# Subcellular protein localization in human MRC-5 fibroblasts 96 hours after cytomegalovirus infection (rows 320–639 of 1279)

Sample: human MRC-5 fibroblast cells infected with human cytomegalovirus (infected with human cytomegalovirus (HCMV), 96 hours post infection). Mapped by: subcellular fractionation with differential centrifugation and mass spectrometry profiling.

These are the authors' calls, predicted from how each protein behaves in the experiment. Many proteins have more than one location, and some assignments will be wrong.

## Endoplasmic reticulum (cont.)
Cytochrome b5 type B (CYB5B): UniProt's location: mitochondrion; NADH-cytochrome b5 reductase 3 (CYB5R3); Cytochrome b-245 chaperone 1 (CYBC1); Cytochrome P450 2S1 (CYP2S1); Dolichyl-diphosphooligosaccharide--protein glycosyltransferase subunit DAD1 (DAD1); Acyl-CoA-binding protein (DBI); Dolichyl-diphosphooligosaccharide--protein glycosyltransferase 48 kDa subunit (DDOST); 7-dehydrocholesterol reductase (DHCR7); Dehydrogenase/reductase SDR family member 1 (DHRS1); Dehydrogenase/reductase SDR family member 7 (DHRS7); Dickkopf-related protein 3 (DKK3): UniProt's location: secreted; DnaJ homolog subfamily B member 11 (DNAJB11); DnaJ homolog subfamily B member 12 (DNAJB12); DnaJ homolog subfamily C member 1 (DNAJC1); DnaJ homolog subfamily C member 10 (DNAJC10); DnaJ homolog subfamily C member 3 (DNAJC3); UDP-N-acetylglucosamine--dolichyl-phosphate N-acetylglucosaminephosphotransferase (DPAGT1); Dolichol-phosphate mannosyltransferase subunit 1 (DPM1); Dolichol-phosphate mannosyltransferase subunit 3 (DPM3); Extracellular matrix protein 1 (ECM1): UniProt's location: secreted and extracellular space; ER degradation-enhancing alpha-mannosidase-like protein 3 (EDEM3); ELMO domain-containing protein 2 (ELMOD2); ER membrane protein complex subunit 1 (EMC1).
ER membrane protein complex subunit 10 (EMC10); ER membrane protein complex subunit 2 (EMC2); ER membrane protein complex subunit 6 (EMC6); Endoplasmic reticulum membrane protein complex subunit 7 (EMC7); EMILIN-1 (EMILIN1): UniProt's location: secreted and extracellular space; EGF domain-specific O-linked N-acetylglucosamine transferase (EOGT); Epoxide hydrolase 1 (EPHX1); Endoplasmic reticulum aminopeptidase 1 (ERAP1); Endoplasmic reticulum-Golgi intermediate compartment protein 2 (ERGIC2); Endoplasmic reticulum-Golgi intermediate compartment protein 3 (ERGIC3); Endoplasmic reticulum lectin 1 (ERLEC1); Erlin-1 (ERLIN1); Erlin-2 (ERLIN2); Endoplasmic reticulum metallopeptidase 1 (ERMP1); ERO1-like protein alpha (ERO1A); Endoplasmic reticulum resident protein 29 (ERP29); Endoplasmic reticulum resident protein 44 (ERP44); Extended synaptotagmin-2 (ESYT2); FAS-associated factor 2 (FAF2); Glycosaminoglycan xylosylkinase (FAM20B): UniProt's location: Golgi; Protocadherin Fat 1 (FAT1): UniProt's location: cell membrane and nucleus; Fibulin-5 (FBLN5): UniProt's location: secreted and extracellular space; Fibrillin-1 (FBN1): UniProt's location: secreted and extracellular space.
Squalene synthase (FDFT1); Peptidyl-prolyl cis-trans isomerase FKBP10 (FKBP10); Peptidyl-prolyl cis-trans isomerase FKBP11 (FKBP11); Peptidyl-prolyl cis-trans isomerase FKBP7 (FKBP7); Peptidyl-prolyl cis-trans isomerase FKBP9 (FKBP9); Fibronectin type III domain-containing protein 3B (FNDC3B); Follistatin-related protein 1 (FSTL1): UniProt's location: secreted; Polypeptide N-acetylgalactosaminyltransferase 1 (GALNT1): UniProt's location: Golgi and secreted; Neutral alpha-glucosidase AB (GANAB); Glycerophosphodiester phosphodiesterase 1 (GDE1): UniProt's location: cell membrane and cytoplasmic vesicle membrane; Vitamin K-dependent gamma-carboxylase (GGCX); Golgi SNAP receptor complex member 2 (GOSR2); GPI-anchor transamidase component GPAA1 (GPAA1); Glypican-1 (GPC1): UniProt's location: cell membrane and endosome; Integral membrane protein GPR180 (GPR180); Golgi pH regulator B (GPR89B): UniProt's location: Golgi; Glutathione peroxidase 7 (GPX7): UniProt's location: secreted; Probable glutathione peroxidase 8 (GPX8); Glucoside xylosyltransferase 1 (GXYLT1); GDH/6PGL endoplasmic bifunctional protein (H6PD); HLA class I histocompatibility antigen, alpha chain E (HLA-E): UniProt's location: cell membrane and Golgi; Signal peptide peptidase (HM13); Heme oxygenase 1 (HMOX1).
Very-long-chain 3-oxoacyl-CoA reductase (HSD17B12); Endoplasmin (HSP90B1); Heat shock 70 kDa protein 13 (HSPA13); Endoplasmic reticulum chaperone BiP (HSPA5); Heat shock 70 kDa protein 6 (HSPA6); Basement membrane-specific heparan sulfate proteoglycan core protein (HSPG2): UniProt's location: secreted and extracellular space; Hypoxia up-regulated protein 1 (HYOU1); Insulin-like growth factor-binding protein 4 (IGFBP4): UniProt's location: secreted; Insulin-like growth factor-binding protein 7 (IGFBP7): UniProt's location: secreted; 2-hydroxyacyl-CoA lyase 2 (ILVBL); IST1 homolog (IST1): UniProt's location: cytoplasmic vesicle and cytoplasm; Inositol 1,4,5-trisphosphate receptor-interacting protein (ITPRIP): UniProt's location: cell membrane and nucleus; ER lumen protein-retaining receptor 1 (KDELR1); Laminin subunit beta-1 (LAMB1): UniProt's location: secreted and extracellular space; Laminin subunit beta-2 (LAMB2): UniProt's location: secreted and extracellular space; Laminin subunit gamma-1 (LAMC1): UniProt's location: secreted and extracellular space; Ragulator complex protein LAMTOR5 (LAMTOR5): UniProt's location: lysosome and cytoplasm; Lysocardiolipin acyltransferase 1 (LCLAT1); Protein ERGIC-53 (LMAN1); Vesicular integral-membrane protein VIP36 (LMAN2); Lipase maturation factor 2 (LMF2); Lysyl oxidase homolog 2 (LOXL2); Lysophosphatidylcholine acyltransferase 1 (LPCAT1).
Alpha-2-macroglobulin receptor-associated protein (LRPAP1); Lanosterol synthase (LSS); Dolichyl-diphosphooligosaccharide--protein glycosyltransferase subunit MAGT1 (MAGT1); Protein MANBAL (MANBAL); Mesencephalic astrocyte-derived neurotrophic factor (MANF); Acyl-coenzyme A thioesterase MBLAC2 (MBLAC2); LRP chaperone MESD (MESD); Alpha-1,6-mannosyl-glycoprotein 2-beta-N-acetylglucosaminyltransferase (MGAT2): UniProt's location: Golgi; Melanoma inhibitory activity protein 2 (MIA2); Transport and Golgi organization protein 1 homolog (MIA3); MHC class I polypeptide-related sequence A (MICA): UniProt's location: cell membrane and cytoplasm; Malectin (MLEC); Mannosyl-oligosaccharide glucosidase (MOGS); Motile sperm domain-containing protein 1 (MOSPD1); Helicase MOV-10 (MOV10): UniProt's location: cytoplasm and p-body; Protein LYRIC (MTDH); Myeloid-derived growth factor (MYDGF); Neutral cholesterol ester hydrolase 1 (NCEH1); Neudesin (NENF); Sterol-4-alpha-carboxylate 3-dehydrogenase, decarboxylating (NSDHL); Nucleobindin-1 (NUCB1): UniProt's location: Golgi and cytoplasm; Nucleobindin-2 (NUCB2); Protein odr-4 homolog (ODR4).
ORM1-like protein 1 (ORMDL1); Prolyl 3-hydroxylase 1 (P3H1); Prolyl 3-hydroxylase 2 (P3H2); Prolyl 3-hydroxylase 3 (P3H3); Endoplasmic reticulum protein SC65 (P3H4); Prolyl 4-hydroxylase subunit alpha-1 (P4HA1); Prolyl 4-hydroxylase subunit alpha-2 (P4HA2); Protein disulfide-isomerase (P4HB); Pannexin-1 (PANX1); Pre-B-cell leukemia transcription factor-interacting protein 1 (PBXIP1): UniProt's location: cytoplasm and cytoskeleton; Protein disulfide-isomerase A3 (PDIA3); Protein disulfide-isomerase A4 (PDIA4); Protein disulfide-isomerase A5 (PDIA5); Protein disulfide-isomerase A6 (PDIA6); Phosphatidylethanolamine-binding protein 1 (PEBP1): UniProt's location: cytoplasm; Membrane-associated progesterone receptor component 1 (PGRMC1); Membrane-associated progesterone receptor component 2 (PGRMC2); GPI-anchor transamidase component PIGS (PIGS); GPI-anchor transamidase component PIGT (PIGT); Procollagen-lysine,2-oxoglutarate 5-dioxygenase 1 (PLOD1); Procollagen-lysine,2-oxoglutarate 5-dioxygenase 2 (PLOD2); Multifunctional procollagen lysine hydroxylase and glycosyltransferase LH3 (PLOD3); GDP-fucose protein O-fucosyltransferase 1 (POFUT1).
GDP-fucose protein O-fucosyltransferase 2 (POFUT2); Protein O-glucosyltransferase 1 (POGLUT1); Protein O-glucosyltransferase 2 (POGLUT2); Protein O-glucosyltransferase 3 (POGLUT3); Serum paraoxonase/arylesterase 2 (PON2); NADPH--cytochrome P450 reductase (POR); Peptidyl-prolyl cis-trans isomerase B (PPIB); Peptidyl-prolyl cis-trans isomerase C (PPIC): UniProt's location: cytoplasm; Peroxiredoxin-4 (PRDX4); Glucosidase 2 subunit beta (PRKCSH); Peroxiredoxin-like 2A (PRXL2A): UniProt's location: cytoplasm and secreted; Pituitary tumor-transforming gene 1 protein-interacting protein (PTTG1IP); Peroxidasin homolog (PXDN); Glutaminyl-peptide cyclotransferase-like protein (QPCTL): UniProt's location: Golgi; Sulfhydryl oxidase 1 (QSOX1): UniProt's location: Golgi and secreted; Ras-related protein Rab-10 (RAB10); Ras-related protein Rab-12 (RAB12): UniProt's location: recycling endosome membrane and lysosome; Ras-related protein Rab-2A (RAB2A); Ras-related protein Rab-9A (RAB9A); Rab-like protein 3 (RABL3); GTP-binding nuclear protein Ran (RAN): UniProt's location: nucleus and cytoplasm; Reticulocalbin-1 (RCN1); Reticulocalbin-2 (RCN2).
Reticulocalbin-3 (RCN3); Retinol dehydrogenase 11 (RDH11); Retinol dehydrogenase 14 (RDH14); Protein RER1 (RER1): UniProt's location: Golgi; All-trans-retinol 13,14-reductase (RETSAT); E3 ubiquitin-protein ligase RNF170 (RNF170); Dolichyl-diphosphooligosaccharide--protein glycosyltransferase subunit 1 (RPN1); Dolichyl-diphosphooligosaccharide--protein glycosyltransferase subunit 2 (RPN2); Small ribosomal subunit protein eS10 (RPS10): UniProt's location: cytoplasm and nucleus; Reticulon-1 (RTN1); Phosphatidylinositol-3-phosphatase SAC1 (SACM1L); Secretory carrier-associated membrane protein 1 (SCAMP1): UniProt's location: Golgi and recycling endosome membrane; Stromal cell-derived factor 2 (SDF2): UniProt's location: secreted; Stromal cell-derived factor 2-like protein 1 (SDF2L1); Signal peptidase complex catalytic subunit SEC11A (SEC11A); Protein transport protein Sec61 subunit alpha isoform 1 (SEC61A1); Translocation protein SEC62 (SEC62); Translocation protein SEC63 homolog (SEC63); Protein sel-1 homolog 1 (SEL1L); Selenoprotein F (SELENOF); Selenoprotein M (SELENOM); Serpin H1 (SERPINH1); Sigma non-opioid intracellular receptor 1 (SIGMAR1).
Nucleotide exchange factor SIL1 (SIL1); Zinc transporter 7 (SLC30A7); Acetyl-coenzyme A transporter 1 (SLC33A1); Solute carrier family 38 member 10 (SLC38A10); Metal cation symporter ZIP14 (SLC39A14): UniProt's location: cell membrane and apical cell membrane; Sarcolemmal membrane-associated protein (SLMAP); Sterol O-acyltransferase 1 (SOAT1); Superoxide dismutase [Cu-Zn] (SOD1): UniProt's location: cytoplasm and nucleus; SPARC (SPARC): UniProt's location: secreted and extracellular space; Signal peptidase complex subunit 1 (SPCS1); Signal peptidase complex subunit 2 (SPCS2); Signal peptidase complex subunit 3 (SPCS3); Protein spinster homolog 1 (SPNS1): UniProt's location: lysosome and mitochondrion; Serine palmitoyltransferase 1 (SPTLC1); Serine palmitoyltransferase 2 (SPTLC2); Translocon-associated protein subunit alpha (SSR1); Translocon-associated protein subunit gamma (SSR3); Translocon-associated protein subunit delta (SSR4); Stromal interaction molecule 1 (STIM1); Dolichyl-diphosphooligosaccharide--protein glycosyltransferase subunit STT3A (STT3A); Dolichyl-diphosphooligosaccharide--protein glycosyltransferase subunit STT3B (STT3B); Formylglycine-generating enzyme (SUMF1); Inactive C-alpha-formylglycine-generating enzyme 2 (SUMF2).
Surfeit locus protein 4 (SURF4); E3 ubiquitin-protein ligase synoviolin (SYVN1); Tapasin (TAPBP); Thromboxane-A synthase (TBXAS1); Very-long-chain enoyl-CoA reductase (TECR); TIR domain-containing adapter molecule 2 (TICAM2); Metalloproteinase inhibitor 1 (TIMP1): UniProt's location: secreted; Metalloproteinase inhibitor 2 (TIMP2): UniProt's location: secreted; Transmembrane emp24 domain-containing protein 1 (TMED1); Transmembrane emp24 domain-containing protein 10 (TMED10); Transmembrane emp24 domain-containing protein 2 (TMED2); Transmembrane emp24 domain-containing protein 3 (TMED3); Transmembrane emp24 domain-containing protein 5 (TMED5); Transmembrane emp24 domain-containing protein 9 (TMED9); Transmembrane protein 161A (TMEM161A); Transmembrane protein 181 (TMEM181); Transmembrane protein 245 (TMEM245); Transmembrane protein 43 (TMEM43); Sigma intracellular receptor 2 (TMEM97); Protein O-mannosyl-transferase TMTC3 (TMTC3); Thioredoxin-related transmembrane protein 1 (TMX1); Thioredoxin-related transmembrane protein 2 (TMX2); Protein disulfide-isomerase TMX3 (TMX3).
Torsin-1A (TOR1A); Torsin-1B (TOR1B); Torsin-2A (TOR2A); Torsin-4A (TOR4A); Translocating chain-associated membrane protein 2 (TRAM2); Transient receptor potential cation channel subfamily V member 2 (TRPV2): UniProt's location: cell membrane and cytoplasm; Tumor susceptibility gene 101 protein (TSG101): UniProt's location: cytoplasm and early endosome membrane; Tetraspanin-6 (TSPAN6); Twisted gastrulation protein homolog 1 (TWSG1): UniProt's location: secreted; Thioredoxin (TXN): UniProt's location: nucleus and cytoplasm; Thioredoxin domain-containing protein 12 (TXNDC12); Thioredoxin domain-containing protein 5 (TXNDC5); Ubiquitin-conjugating enzyme E2 G2 (UBE2G2); Ufm1-specific protease 2 (UFSP2); UDP-glucose:glycoprotein glucosyltransferase 1 (UGGT1); UDP-glucose:glycoprotein glucosyltransferase 2 (UGGT2); Vesicle transport protein USE1 (USE1); Vitamin K epoxide reductase complex subunit 1 (VKORC1); Vesicle transport through interaction with t-SNAREs homolog 1A (VTI1A): UniProt's location: cytoplasmic vesicle and Golgi; Wolframin (WFS1); CAAX prenyl protease 1 homolog (ZMPSTE24).

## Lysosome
Lysosomal acid phosphatase (ACP2); Prostatic acid phosphatase (ACP3); N(4)-(beta-N-acetylglucosaminyl)-L-asparaginase (AGA); ADP-ribosylation factor-like protein 8A (ARL8A); ADP-ribosylation factor-like protein 8B (ARL8B); Arylsulfatase A (ARSA); Arylsulfatase B (ARSB); Acid ceramidase (ASAH1); Bis(monoacylglycero)phosphate synthase CLN5 (CLN5); Carboxypeptidase Q (CPQ); Di-N-acetylchitobiase (CTBS); Lysosomal protective protein (CTSA); Cathepsin B (CTSB).
Dipeptidyl peptidase 1 (CTSC); Cathepsin D (CTSD); Procathepsin L (CTSL); Cathepsin Z (CTSZ); Deoxyribonuclease-2-alpha (DNASE2); Dipeptidyl peptidase 2 (DPP7); Ferritin heavy chain (FTH1); Ferritin light chain (FTL); Lysosomal alpha-glucosidase (GAA); N-acetylgalactosamine-6-sulfatase (GALNS); Lysosomal acid glucosylceramidase (GBA1); Gamma-glutamyl hydrolase (GGH); Alpha-galactosidase A (GLA).
Beta-galactosidase (GLB1); Ganglioside GM2 activator (GM2A); N-acetylglucosamine-6-sulfatase (GNS); Progranulin (GRN); Beta-glucuronidase (GUSB); Beta-hexosaminidase subunit alpha (HEXA); Beta-hexosaminidase subunit beta (HEXB); Legumain (LGMN); Lysosomal alpha-mannosidase (MAN2B1); Myosin-10 (MYH10): UniProt's location: cell projection and lamellipodium; Myosin-9 (MYH9): UniProt's location: cytoplasm and cytoskeleton; Myosin light chain 1/3, skeletal muscle isoform (MYL1); Myosin regulatory light chain 12A (MYL12A).
Myosin light polypeptide 6 (MYL6); Unconventional myosin-XVIIIa (MYO18A): UniProt's location: Golgi and cytoplasm; Alpha-N-acetylgalactosaminidase (NAGA); NPC intracellular cholesterol transporter 2 (NPC2); Putative phospholipase B-like 2 (PLBD2); 5'-3' exonuclease PLD3 (PLD3); Palmitoyl-protein thioesterase 1 (PPT1); Lysosomal Pro-X carboxypeptidase (PRCP); Prosaposin (PSAP); Ribonuclease T2 (RNASET2); Large ribosomal subunit protein uL11 (RPL12): UniProt's location: cytoplasm; Retinoid-inducible serine carboxypeptidase (SCPEP1): UniProt's location: secreted; Glia-derived nexin (SERPINE2): UniProt's location: secreted and extracellular space.
N-sulphoglucosamine sulphohydrolase (SGSH); Sialate O-acetylesterase (SIAE); Transmembrane protein 192 (TMEM192); Tripeptidyl-peptidase 1 (TPP1).

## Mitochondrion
Alanine--tRNA ligase, mitochondrial (AARS2); Alpha-aminoadipic semialdehyde synthase, mitochondrial (AASS); Iron-sulfur clusters transporter ABCB7, mitochondrial (ABCB7); Palmitoyl-protein thioesterase ABHD10, mitochondrial (ABHD10); sn-1-specific diacylglycerol lipase ABHD11 (ABHD11); 3-ketoacyl-CoA thiolase, mitochondrial (ACAA2); Complex I assembly factor ACAD9, mitochondrial (ACAD9); Medium-chain specific acyl-CoA dehydrogenase, mitochondrial (ACADM); Short/branched chain specific acyl-CoA dehydrogenase, mitochondrial (ACADSB); Very long-chain specific acyl-CoA dehydrogenase, mitochondrial (ACADVL); Acetyl-CoA acetyltransferase, mitochondrial (ACAT1); Aconitate hydratase, mitochondrial (ACO2); Acyl-coenzyme A thioesterase 13 (ACOT13).